Gallus gallus RPS3 (DNA-(apurinic or apyrimidinic site) lyase) [F1NPA9]

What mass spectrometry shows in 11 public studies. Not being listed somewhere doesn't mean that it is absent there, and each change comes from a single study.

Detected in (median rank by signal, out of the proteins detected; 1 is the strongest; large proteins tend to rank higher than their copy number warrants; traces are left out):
midbrain  no. 23 of 5800 (1 study)
DT40 cells  no. 63 of 5100 (2 studies, 36 to 90)
embryonic fibroblasts  no. 53 of 2300 (1 study)
chondrogenic micromass culture  no. 100 of 5900 (1 study)
brain  no. 120 of 6300 (1 study)
bursa of Fabricius (Gallus gallus with Reticuloendotheliosis virus)  no. 140 of 5600 (1 study)
liver  no. 150 of 3300 (2 studies, 140 to 170)
skeletal muscle  no. 180 of 1000 (1 study)
breast muscle  no. 300 of 1300 (1 study)

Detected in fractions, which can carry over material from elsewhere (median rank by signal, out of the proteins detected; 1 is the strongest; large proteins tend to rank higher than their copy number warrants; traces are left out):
DT40 cells, chromatin  no. 210 of 4200 (1 study)
pectoralis major muscle, sarcoplasmic reticulum  no. 410 of 1700 (1 study)